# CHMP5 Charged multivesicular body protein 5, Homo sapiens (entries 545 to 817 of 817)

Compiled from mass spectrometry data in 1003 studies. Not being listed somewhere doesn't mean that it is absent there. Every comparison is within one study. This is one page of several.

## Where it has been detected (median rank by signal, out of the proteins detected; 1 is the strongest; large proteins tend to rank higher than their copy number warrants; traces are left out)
  MOLM-13 cells — #3600 of 7600 (2 studies, 3500 to 3700)
  HBEC3-KT cells — #2800 of 4600 (1 study)
  CD34+ hematopoietic stem/progenitor cells — #3400 of 7000 (1 study)
  metastatic pancreatic ductal adenocarcinoma tumor — #3500 of 7000 (1 study)
  iPSC-derived dopaminergic neurons — #3900 of 8800 (1 study)
  vertebra bone marrow — #3100 of 5400 (1 study)
  HSMM-C3 cells — #2700 of 4100 (1 study)
  craniopharyngioma — #2500 of 3600 (1 study)
  H4 cells — #3000 of 5100 (1 study)
  MEG-01 cells — #3600 of 7400 (1 study)
  patient-derived glioblastoma cells — #2700 of 4100 (1 study)
  bladder cancer cell lines — #2900 of 4900 (1 study)
  trophoblast stem cells — #2800 of 4400 (1 study)
  urothelial cells — #3700 of 7500 (1 study)
  U251 cells — #3100 of 5400 (1 study)
  gingival fibroblasts (Homo sapiens with Human alphaherpesvirus 1) — #3100 of 5200 (1 study)
  urothelial cells (Homo sapiens with BK polyomavirus) — #3700 of 7500 (1 study)
  interventricular septum — #3200 of 5400 (1 study)
  HepAD38 cells — #2800 of 4400 (1 study)
  AGS cells — #3100 of 5300 (3 studies, 1500 to 3100)
  OCI-AML5 cells — #3300 of 5900 (1 study)
  embryonic stem cells — #3900 of 8100 (4 studies, 720 to 4200)
  MDA-MB-415 cells — #2700 of 4000 (1 study)
  HCT-15 cells — #3300 of 5900 (2 studies, 2400 to 4300)
  cancer-associated fibroblasts — #3500 of 6400 (1 study)
  PL-21 cells — #3300 of 5700 (1 study)
  RS4;11 cells — #3300 of 5800 (1 study)
  urinary bladder — #3000 of 4600 (1 study)
  proximal tubular epithelial cells — #3500 of 6400 (1 study)
  lung adenocarcinoma cells — #3700 of 7100 (2 studies, 3400 to 4100)
  MM6 cells — #3400 of 5900 (1 study)
  HFF-1 cells (Homo sapiens with Human betaherpesvirus 5) — #3200 of 5100 (1 study)
  Mono-Mac-6 cells — #3500 of 6000 (1 study)
  Huh7 cells (Homo sapiens with MERS coronavirus) — #3700 of 6900 (1 study)
  RCC4 cells — #3600 of 6300 (1 study)
  HEL92.1.7 cells — #3400 of 5800 (1 study)
  KG-1a cells — #3500 of 6000 (1 study)
  naive T cells — #3300 of 5400 (1 study)
  THP-1 cells (Homo sapiens with Semliki Forest virus) — #3200 of 4900 (1 study)
  SKM-1 cells — #3500 of 6000 (1 study)
  NCI-H929 cells — #4200 of 8500 (1 study)
  VCaP cells — #3800 of 7100 (1 study)
  dermal microvascular endothelial cells — #3700 of 6700 (2 studies, 2900 to 4600)
  vertebra — #3500 of 5700 (1 study)
  skull bone marrow — #3000 of 4300 (1 study)
  UT-7 cells — #3500 of 5900 (1 study)
  HFFF-TERT fibroblasts — #3800 of 6900 (2 studies, 3200 to 4500)
  iPSC-derived neuronal cells — #4100 of 7600 (1 study)
  HFFF-TERT fibroblasts (Homo sapiens with Vaccinia virus) — #3900 of 6900 (2 studies, 3400 to 4500)
  synovial membrane — #3900 of 7000 (1 study)
  PLB-985 cells — #3700 of 5900 (1 study)
  KG-1 cells — #3700 of 6000 (1 study)
  valve interstitial cells — #4200 of 7600 (1 study)
  SD-1 cells — #3700 of 5700 (1 study)
  renal proximal tubular epithelial cells — #4200 of 7500 (1 study)
  induced hepatocytes — #3700 of 5900 (1 study)
  pancreatic islets — #3600 of 5200 (2 studies, 2300 to 4800)
  fibroblasts (Homo sapiens with Human betaherpesvirus 5) — #4100 of 6900 (1 study)
  trophectoderm-like cells — #4600 of 8600 (1 study)
  TEX cells — #4000 of 6800 (1 study)
  EOL-1 cells — #3800 of 5900 (1 study)
  renal proximal tubular epithelial cells (Homo sapiens with BK polyomavirus) — #4300 of 7500 (1 study)
  NCI-H660 cells — #4800 of 9500 (1 study)
  D283 Med cells — #4900 of 9600 (1 study)
  JJN-3 cells — #4600 of 8400 (1 study)
  tumor pericytes — #3800 of 5600 (1 study)
  MEL202 R625G-DEG cells — #4600 of 7900 (1 study)
  SET-2 cells — #4000 of 5900 (1 study)
  OV231 cells — #4400 of 7200 (1 study)
  PEO1 cells — #4100 of 6300 (1 study)
  ML-2 cells — #4000 of 5800 (1 study)
  ME-1 cells — #4000 of 5800 (1 study)
  HCCLM3 cells — #4000 of 5800 (1 study)
  skin tumor — #4300 of 6500 (1 study)
  MCF7 and T47D cells — #4900 of 7400 (1 study)

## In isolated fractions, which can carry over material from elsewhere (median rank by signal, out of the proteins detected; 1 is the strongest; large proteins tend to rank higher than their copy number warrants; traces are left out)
  Caco-2 cells, extracellular vesicles — #82 of 1700 (1 study)
  HUVEC, extracellular vesicles (Homo sapiens with Zika virus) — #63 of 660 (1 study)
  ARPE-19 cells, extracellular vesicles — #110 of 1700 (1 study)
  THP-1 macrophages, culture medium — #58 of 430 (1 study)
  urine, extracellular vesicles — #96 of 1000 (12 studies, middle half 53 to 180)
  HEK293T cells, extracellular vesicles — #160 of 2100 (3 studies, 130 to 410)
  MCF10A cells, extracellular vesicles — #160 of 1500 (2 studies, 67 to 260)
  OMM2.5 cells, extracellular vesicles — #180 of 1600 (1 study)
  C91/PL cells, virions (Homo sapiens with Human T-lymphotropic virus 1) — #210 of 2100 (1 study)
  IGR37 cells, insoluble secretome fraction — #98 of 420 (1 study)
  amniotic fluid, extracellular vesicles — #320 of 3400 (3 studies, 120 to 590)
  seminal plasma, extracellular vesicles — #280 of 2200 (1 study)
  NB-EBC1 cells, plasma membrane — #420 of 5000 (1 study)
  COLO 205 cells, extracellular vesicles — #280 of 2100 (1 study)
  MT-2 cells, extracellular vesicles (Homo sapiens with human T-lymphotropic virus 1) — #160 of 570 (1 study)
  iPSC-derived motor neurons, synaptosomes — #440 of 3300 (1 study)
  MDA-MB-231 cells, cytosol — #510 of 4200 (1 study)
  retina, lysis buffer extract — #560 of 4400 (1 study)
  endothelial cells, extracellular vesicles — #280 of 1100 (1 study)
  16HBE14o- cells, extracellular vesicles — #300 of 1200 (1 study)
  brain microvascular endothelial cells, extracellular vesicles (Homo sapiens with Escherichia coli) — #330 of 1200 (1 study)
  HT-29 cells, extracellular vesicles — #470 of 2300 (1 study)
  brain microvascular endothelial cells, extracellular vesicles — #380 of 1500 (1 study)
  AC16 cells, extracellular vesicles — #440 of 2000 (1 study)
  HIPEC cells, extracellular vesicles — #480 of 2200 (1 study)
  K562 cells, lysosomal insoluble fraction — #610 of 3600 (1 study)
  HIPEC cells, extracellular vesicles (Homo sapiens with Human betaherpesvirus 5) — #490 of 2300 (1 study)
  hippocampus, RIPA buffer extract — #680 of 4200 (1 study)
  SK-N-AS cells, plasma membrane — #720 of 4400 (1 study)
  hippocampus, lysis buffer extract — #730 of 4300 (1 study)
  HEK293F cells, cytoplasm — #840 of 5700 (1 study)
  colorectal cancer cell lines, culture medium — #730 of 4100 (1 study)
  blood plasma, depleted of abundant proteins — #540 of 2200 (1 study)
  IMR-90 cells, soluble fraction — #1000 of 7100 (1 study)
  NLF cells, plasma membrane — #820 of 4300 (1 study)
  ASC52telo cells, extracellular vesicles — #790 of 3700 (1 study)
  LAPC-4 cells, extracellular vesicles — #1000 of 5600 (1 study)
  lung cancer cell lines, culture medium — #910 of 4100 (1 study)
  pancreatic cancer cell lines, culture medium — #930 of 4100 (1 study)
  Jurkat cells, extracellular vesicles — #910 of 3600 (1 study)
  cancer-associated fibroblasts, culture medium — #980 of 4100 (1 study)
  Expi293F cells, extracellular vesicles — #830 of 2900 (1 study)
  MOLM-14 cells, extracellular vesicles — #830 of 2800 (1 study)
  SH-SY5Y cells, plasma membrane — #1100 of 4600 (1 study)
  iPSC-derived astrocytes, extracellular vesicles — #980 of 3600 (1 study)
  NBL-S cells, plasma membrane — #1100 of 4800 (1 study)
  iPSC-derived astrocytes, extracellular vesicles (Homo sapiens with JC polyomavirus) — #1000 of 3600 (1 study)
  BLaER1 cells, chromatin — #1200 of 4800 (1 study)
  Kelly cells, plasma membrane — #1000 of 3400 (1 study)
  SK-N-BE(2)-C cells, plasma membrane — #1200 of 4900 (1 study)
  BEAS-2B cells, cytoplasm — #1100 of 3800 (1 study)
  neuroblastoma xenograft, plasma membrane — #1300 of 4300 (1 study)
  NGP cells, plasma membrane — #1500 of 5500 (1 study)
  A549 cells, late endosomes (Homo sapiens with Influenza A virus) — #1800 of 7200 (1 study)
  engineered vascular tissue, soluble extract — #2000 of 8100 (1 study)
  A549 cells, early endosomes (Homo sapiens with Influenza A virus) — #2200 of 7400 (1 study)
  engineered vascular tissue, ECM-enriched extract (guanidine) — #2200 of 7800 (1 study)

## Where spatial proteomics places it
  cytosol — U2OS cells, HEK293 cells, iPSC-CMs, CFBE41o- cells, A549 cells

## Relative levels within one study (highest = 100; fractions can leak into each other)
  haematopoietic and lymphoid cancer cell lines 100, autonomic ganglia cancer cell lines 68, kidney cancer cell lines 60, large intestine cancer cell lines 60, down to biliary tract cancer cell lines 26
  NB4 cells 100, SET-2 cells 73, THP-1 cells 67, OCI-AML2 cells 65, down to U-937 cells 25
  COR-L24 cells 100, TT cells 33, KYSE-270 cells 30, SU.86.86 cells 30
  HFE cells 100, NUGC cells 96, MKN cells 44
  SNU-182 cells 100, SNU-387 cells 93, PLC/PRF/5 cells 56, Huh7 cells 51, down to HepG2 cells 35
  AsPC-1 cells 100, Panc 10.05 cells 89, PANC-1 cells 88, HPAC cells 75, down to SW1990 cells 4
  SNU-182 cells 100, SNU-387 cells 92, PH5CM-LTb1 cells 59, PLC/PRF/5 cells 57, down to HepG2 cells 35
  PANC-1 cells 100, PANC-1 and stellate cell co-culture 88, pancreatic stellate cells 48
  SK-OV-3 cells 100, NIH:OVCAR-3 cells 93, ES-2 cells 75, KURAMOCHI cells 63, down to JHOC-5 cells 40
  NOMO-1 cells 100, K562 cells 63, MOLM-16 cells 34
  MDA-MB-231 cells 100, BT-549 cells 99, MCF10A cells 26
  fractions of MDA-MB-231 cells: small extracellular vesicles 100, large extracellular vesicles 48, motile vesicles 30, blebbisomes 27

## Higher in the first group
  PeS-9 (4 µM, 48 h) vs DMSO vehicle — human 22Rv1 prostate cancer cells — quantified only in PeS-9 48 h (n=3)
  IFN-beta deltaS13 10x vs mock — human A549 lung epithelial cells carrying an ISG15-promoter Renilla reporter (AIR cells) — 1.7× (n=3)
  TGS1 knockdown vs control shRNA — human acute myeloid leukaemia cells — 1.8× (n=3)
  term vs second trimester gestation — extracellular vesicles isolated from human amniotic fluid — 3.4× (n=6)
  SARS-CoV-2 infection vs mock — primary human brain astrocytes cultured from healthy cortical tissue — 1.4× (n=3)
  EBV infection (2 days) vs uninfected — primary B cells isolated from human peripheral blood and cultured — 1.5× (n=3)
  EBV infection (4 days) vs uninfected — primary B cells isolated from human peripheral blood and cultured — 1.8× (n=3)
  EBV infection (7 days) vs uninfected — primary B cells isolated from human peripheral blood and cultured — 1.8× (n=3)
  EBV infection (14 days) vs uninfected — primary B cells isolated from human peripheral blood and cultured — 1.8× (n=3)
  EBV infection (28 days) vs uninfected — primary B cells isolated from human peripheral blood and cultured — 1.7× (n=3)
  bone marrow (immature) reticulocytes vs circulating reticulocytes — human bone marrow reticulocytes vs human circulating reticulocytes isolated from peripheral blood — 2.2× (n=4)
  BT-549 triple-negative breast cancer cells vs non-tumorigenic MCF-10A cells — human BT-549 breast cancer cells vs human MCF-10A breast epithelial cells — 3.8× (n=9)
  SARS-CoV-2 infection (24 h) vs mock — human Calu-3 cells — 1.5× (n=3)
  covalent PIN1 inhibitor CL41 vs DMSO — cultured human cells — 1.4× (n=2)
  14 days of differentiation (PBS) vs undifferentiated — human neural stem cells differentiated in culture for 14 days vs human neural stem cells in culture — 1.7× (n=3)
  HSV-1 infection 36 h vs 0 h — human gingival fibroblasts cultured in vitro — 1.5× (n=3)
  HSV-1 infection 48 h vs 0 h — human gingival fibroblasts cultured in vitro — 1.7× (n=3)
  HSV-1 infection 72 h vs 0 h — human gingival fibroblasts cultured in vitro — 1.6× (n=3)
  5 µM FRB44 vs untreated — patient-derived GNS166 glioma stem cells cultured as adherent neural stem cell cultures — 1.6× (n=4)
  5 µM FRB56 vs untreated — patient-derived GNS166 glioma stem cells cultured as adherent neural stem cell cultures — 1.7× (n=4)
  auxin-induced UPF1 depletion (24 h) vs DMSO — human HCT116 cells with auxin-inducible degron-tagged UPF1 — 1.6× (n=4)
  CSC-enriched spheroids in serum-free 3D culture vs adherent parental cells in serum-containing medium — human HCT116 colorectal cancer cells — 1.7× (n=3)
  HNF4A DNA-binding domain deletion vs wild type, at day 16 — immature hepatocytes (day 16 of differentiation) derived from human embryonic stem cells — 1.5× (n=4)
  PSTK knockout vs wild type, both treated with BSO — human HT-1080 cells — 2.7× (n=5)
  day 7 vs day 0 of differentiation — human imBMEP-A immortalized bone marrow erythroid progenitor cells — 2× (n=8)
  replicative senescent vs proliferative — NP-40-insoluble fraction of human IMR90 lung fibroblasts — 4.4× (n=4)
  replicative senescent vs proliferative, both ATP-supplemented — NP-40-insoluble fraction of human IMR90 lung fibroblasts — 6.2× (n=4)
  Inflachromene (5 days) vs untreated — proliferative early-passage human IMR90 lung fibroblasts — 1.6× (n=3)
  day 4 vs day 0 of neuronal differentiation — H9 human embryonic stem cells differentiating into induced neurons by NGN2 induction — 1.3× (n=2)
  day 10 vs day 0 of neuronal differentiation — H9 human embryonic stem cells differentiating into induced neurons by NGN2 induction — 1.4× (n=2)
  day 12 vs day 0 of neuronal differentiation — H9 human embryonic stem cells differentiating into induced neurons by NGN2 induction — 1.4× (n=2)
  iPSC-derived endothelial cells (day 21) vs undifferentiated iPSCs — human iPSC-derived endothelial cells vs human induced pluripotent stem cells — 2.8× (n=3)
  day 10 of neuronal differentiation vs undifferentiated iPSCs — human KOLF2.1J iPSCs differentiated into neurons in culture — 1.8× (n=5)
  day 14 of neuronal differentiation vs undifferentiated iPSCs — human KOLF2.1J iPSCs differentiated into neurons in culture — 2× (n=5)
  day 21 of neuronal differentiation vs undifferentiated iPSCs — human KOLF2.1J iPSCs differentiated into neurons in culture — 2.3× (n=5)
  day 28 of neuronal differentiation vs undifferentiated iPSCs — human KOLF2.1J iPSCs differentiated into neurons in culture — 2.5× (n=5)
  basal-out suspension culture vs Matrigel culture, both in differentiation medium for 6 days — human jejunal enteroids derived from adult stem cells — 1.5× (n=4)
  apical-out suspension culture vs Matrigel culture, both in differentiation medium for 6 days — human jejunal enteroids derived from adult stem cells — 2.4× (n=4)
  MYLIP knockdown vs non-targeting control — lysosomes isolated by Lyso-IP from human K562 CRISPRi cells (total lysosomal extract) — 2.4× (n=3)
  ATP6V1E1 knockdown vs non-targeting control — lysosomes isolated by Lyso-IP from human K562 CRISPRi cells (total lysosomal extract) — 1.5× (n=3)
  INSR knockdown vs non-targeting shRNA control — primary keratinocytes from patients with CYLD cutaneous syndrome, cultured — 2.4× (n=3)
  day 34 vs day 22 of differentiation — kidney organoids differentiated from human induced pluripotent stem cells — 1.6× (n=3)
  differentiation day 4 (96 h) vs proliferating myoblasts (day -1) — immortalized human KM155C25 skeletal muscle satellite cells — 1.4× (n=3)
  day 15 of differentiation vs day 0, wild type — human LUHMES cells differentiated towards neurons in culture — 1.6× (n=3)
  FGF2 (24 h) vs control — human MCF-7 breast cancer cells — 1.5× (n=3)
  fixed for 24 h (0.3) vs fresh — single human MDA cells — 1.5× (n=19)
  palbociclib (7 days) vs DMSO — serum-free culture medium of human MDA-MB-231 breast cancer cells — 1.4× (n=3)
  MDA-MB-231 triple-negative breast cancer cells vs non-tumorigenic MCF-10A cells — human MDA-MB-231 breast cancer cells vs human MCF-10A breast epithelial cells — 3.9× (n=9)
  M1 polarization (LPS + IFN-gamma) vs M2 polarization (IL-4 + IL-13) — in vitro polarized macrophages derived from blood monocytes of healthy donors — 2.2× (n=3)
  day 59 duct-like organoids vs day 13 pancreatic progenitors — pancreatic cells differentiated in vitro from human embryonic stem cell line HUES8 — 1.3× (n=3)
  day 8 vs day 0 of neuronal induction, 2D culture — human ReNcell neural stem cells differentiated into neurons — 1.6× (n=2)
  day 18 vs day 0 of neuronal induction, 2D culture — human ReNcell neural stem cells differentiated into neurons — 1.5× (n=2)
  MZ1-resistant vs parental — human SUM159 breast cancer cells — 2× (n=4)
  prostratin vs untreated — human U1 promonocytic cells latently infected with HIV-1 — 1.5× (n=3)

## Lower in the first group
  ITM2B knockdown vs control — migrasomes purified from human 786-O renal carcinoma cells — 2.1× (n=3)
  Alzheimer's disease (Braak 4-6) vs non-demented controls (Braak 0-3) — frontal cortex tissue homogenates from human donors — 1.7× (n=30)
  MG132 vs DMSO in cysteine-free medium — human HEK293T cells — 1.5× (n=4)
  HK83 Δhcp vs wild-type HK83, both with A. actinomycetemcomitans JP2 — immortalized human gingival keratinocyte HGEK-16 cells — 1.8× (n=6)
  narciclasine (24 h) vs DMSO — human HMC3 microglial cells — 2.1× (n=3)
  Torin2 (24 h) vs DMSO — human HMC3 microglial cells — 1.8× (n=3)
  LYN knockout vs wild type — secreted proteins in serum-free conditioned medium of human HS-5 bone marrow stromal cells — quantified only in LYN WT (n=3)
  50 µM mitragynine (24 h) vs DMSO vehicle — human HT-29 colorectal adenocarcinoma cells — 1.5× (n=5)
  lesional psoriasis skin vs healthy control skin — laser-microdissected inner epidermis (excluding stratum corneum) of human skin biopsies — 1.6× (n=8)
  JC polyomavirus infection (day 14) vs mock infection — small extracellular vesicles from the supernatant of human iPSC-derived astrocytes — 1.6× (n=4)
  JC polyomavirus infection (day 21) vs mock infection — small extracellular vesicles from the supernatant of human iPSC-derived astrocytes — 1.8× (n=4)
  JC polyomavirus infection (day 28) vs mock infection — small extracellular vesicles from the supernatant of human iPSC-derived astrocytes — 1.8× (n=4)
  TNFα and IL-1β stimulation (14 days) vs unstimulated — small extracellular vesicles from the supernatant of human iPSC-derived astrocytes — 2.4× (n=5)
  day 60 vs day 5 of maturation, cTnC D65A mutant — human iPSC-derived cardiomyocytes — 14× (n=3)
  MALAT1 knockdown vs negative control — human LM3 hepatocellular carcinoma cells — 1.6× (n=3)
  co-culture with neural progenitor cells vs spheroids alone — human MCF-7 breast cancer cells FACS-sorted from 3D spheroids — 1.5× (n=4)
  dexamethasone plus spironolactone 10 µM vs solvent control — human MM1.S multiple myeloma cells — 1.5× (n=4)
  100 nM crenolanib vs DMSO control — human MOLM-14 acute myeloid leukemia cells — 1.5× (n=3)
  100 nM crenolanib vs DMSO control — extracellular vesicles secreted by human MOLM-14 acute myeloid leukemia cells — 1.7× (n=3)
  10 nM crenolanib plus 50 nM HPI-1 vs DMSO control — extracellular vesicles secreted by human MOLM-14 acute myeloid leukemia cells — 1.5× (n=3)
  long-term zinc treatment vs untreated — human PC-3 prostate cancer cells — 1.5× (n=3)
  retinoic acid in 10% FBS for 6 days vs undifferentiated — human SH-SY5Y neuroblastoma cells — 1.8× (n=3)
  PMA-differentiated M0 macrophages vs undifferentiated THP-1 monocytes — PMA-differentiated human THP-1 macrophages vs human THP-1 cells — 1.6× (n=3)
  DON vs untreated — human U937 promonocytic cells — 1.4× (n=3)
  DON plus prostratin vs untreated — human U937 promonocytic cells — 1.4× (n=3)
  TBXT-inhibiting DARPin D4 vs control DARPin E3_5, both with non-targeting sgRNA — human UM-Chor1 chordoma cells expressing Cas9 — 1.6× (n=3)
  CKD stage 5 vs healthy controls — urine of adult people — 5.4× (n=6)
  recipients 4 weeks after transplantation vs donors before transplantation — urine of people in living kidney transplantation — 2.6× (n=23)

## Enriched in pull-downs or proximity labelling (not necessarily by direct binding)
  6psHA pull-down vs biotin alone — pull-downs with NeutrAvidin beads from lysates of human bone marrow stromal cells — 4.8× (n=5)
  TXNDC15-GFP pull-down vs control IP — GFP pull-downs from human cultured epithelial cells — 12× (n=2)
  P44L HA-N-MYC pull-down vs control pull-down — anti-HA pull-downs from human HEK293 cells — quantified only in P44L N-MYC (n=2)
  TurboID-TMEM192 vs cytosolic TurboID-NES, both after starvation and replenishment — streptavidin pull-downs of biotinylated proteins from human Flp-In T-REx 293 cells expressing TurboID fusions — 2.3× (n=3)
  mature ISG15 bait vs eDHFR bait, both with interferon-α for 24 h — anti-FLAG Virotrap particle pull-downs from human HEK293T cells — 3.3× (n=4)
  non-conjugatable ISG15 bait vs eDHFR bait, both with interferon-α for 24 h — anti-FLAG Virotrap particle pull-downs from human HEK293T cells — 2.7× (n=4)
  ISG15 precursor bait vs eDHFR bait, both with interferon-α for 24 h — anti-FLAG Virotrap particle pull-downs from human HEK293T cells — 2.9× (n=4)
  TMEM192-3xHA vs TMEM192-2xFLAG IP, in TECPR2 mutant cells — lysosome immunoprecipitations from human 293T cells expressing tagged TMEM192 — quantified only in MUT HA LysoIP (n=4)
  ZFAND1 N-terminal proteoform pull-down vs eDHFR control — Virotrap particle anti-FLAG pull-downs from human HEK293T cells — quantified only in ZFAND1 proteoform (n=3)
  PXN full-length pull-down vs eDHFR control — Virotrap particle anti-FLAG pull-downs from human HEK293T cells — quantified only in PXN full-length (n=3)
  PXN N-terminal proteoform pull-down vs eDHFR control — Virotrap particle anti-FLAG pull-downs from human HEK293T cells — quantified only in PXN proteoform (n=3)
  anti-TBX5 pull-down vs control — anti-TBX5 pull-downs from nuclear extracts of human iPSC-derived cardiac progenitors — quantified only in TBX5 (n=3)
  BirA-KINDLIN3 vs wild type, both with biotin — streptavidin pull-downs from human NB4 promyelocytic leukemia cells differentiated with ATRA for 7 days — 3.7× (n=3)

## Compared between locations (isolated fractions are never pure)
  density fraction 7 (mitochondria-enriched EVs) vs fraction 4 (endo-lysosomal-enriched EVs) — extracellular vesicles isolated by density gradient from postmortem brain tissue of individuals with Alzheimer's disease — 1.7× lower (n=8)
  P1 subpopulation vs unfractionated bulk sEVs — Homo sapiens cardiac progenitor cells extracellular vesicles — 1.7× higher (n=4)
  nucleus vs cytosol, resting cells — Homo sapiens CD4+ T cells — 4× lower (n=3)
  membrane/organelle fraction vs cytosol, resting cells — Homo sapiens CD4+ T cells — 2.4× lower (n=3)
  isolated cerebral vessels vs bulk cortical tissue — cortical brain tissue of healthy adult humans — 2.1× lower (n=4)
  nucleus vs cytoplasm in mock-infected cells — Homo sapiens cultured cells — 4.1× lower (n=4)
  exomeres vs extracellular vesicle pellet, 2D culture — conditioned medium of human DiFi colorectal cancer cells — quantified only in EV pellet 2D (n=3)
  supermeres vs extracellular vesicle pellet, 2D culture — conditioned medium of human DiFi colorectal cancer cells — quantified only in EV pellet 2D (n=3)
  heavy EVs vs small EVs — conditioned medium of human DiFi colorectal cancer cells grown in a 3D hollow-fiber bioreactor — 11× lower (n=4)
  non-vesicular fraction vs small EVs — conditioned medium of human DiFi colorectal cancer cells grown in a 3D hollow-fiber bioreactor — quantified only in Small EVs (n=4)
  fibroblasts vs iPSCs — Homo sapiens — 1.4× higher (n=3)
  foreskin fibroblasts vs H9 embryonic stem cells — Homo sapiens — 1.4× higher (n=3)
  foreskin fibroblasts vs HS980 embryonic stem cells — Homo sapiens — 1.5× higher (n=3)
  immortalized HCMEC/D3 cells vs primary HBMVEC — Homo sapiens — 1.7× higher (n=3)
  Huh-7 Lunet hepatoma cells vs HEK293 cells — Homo sapiens — 2.1× lower (n=4)
  HUVECs vs iPSCs — Homo sapiens — 3.3× higher (n=3)
  neurites vs somata, wild-type ZNF804A — Homo sapiens iPSC-derived cortical neurons — 3.5× higher (n=5)
  100,000 g pellet vs 10,000 g pellet — extracellular vesicles from conditioned medium of human Jurkat cells — 2.3× higher (n=3)
  MoVes vs small EVs — extracellular vesicles from human MDA-MB-231 breast cancer cells — 3.2× lower (n=3)
  hSYN1::dTomato+ neurons vs SOX2::EGFP+ progenitors at day 40 — Homo sapiens — 1.6× higher (n=3)
  PC3 vs 22RV1 cells, both vehicle controls in full medium — Homo sapiens — 2× lower (n=2)
  skull vs pelvis — Homo sapiens — 2× higher (n=15)
  small extracellular vesicles vs cell lysate — human SW620 colorectal cancer cells — quantified only in SW620 sEV (n=3)

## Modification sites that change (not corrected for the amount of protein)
  K114 acetylation (Q9NZZ3): MS-275 (3 µM, 6 h) vs untreated — human HAP1 cells — 1.3× lower (n=3)
  K114 acetylation (Q9NZZ3): MS-275 (3 µM, 24 h) vs untreated — human HAP1 cells — 1.4× lower (n=3)
  S30 phosphorylation (Q9NZZ3): 30 min anti-IgM stimulation vs unstimulated, both with DMSO solvent — human BL-2 Burkitt lymphoma cells — 1.3× higher (n=2)
  S86 phosphorylation (Q9NZZ3): 30 min anti-IgM stimulation vs unstimulated, both with DMSO solvent — human BL-2 Burkitt lymphoma cells — 1.3× lower (n=2)
  S86 phosphorylation (Q9NZZ3): 10% serum (10 min) vs untreated — human BT-474 cells — 2.1× lower (n=4)
  S86 phosphorylation (Q9NZZ3): 10% serum (10 min) vs untreated — human cardiac myocytes (HCM) in culture — 2× lower (n=4)
  S86 phosphorylation (Q9NZZ3): 10% serum (10 min) vs untreated — human DLD-1 cells — 1.6× lower (n=4)
  S86 phosphorylation (Q9NZZ3): 10% serum (10 min) vs untreated — human ML-1 cells — 1.8× lower (n=4)
  S98 phosphorylation (Q9NZZ3): 10% serum (10 min) vs untreated — human cardiac myocytes (HCM) in culture — 1.8× higher (n=4)
  S98 phosphorylation (Q9NZZ3): 10% serum (10 min) vs untreated — human HaCaT cells — 2× higher (n=4)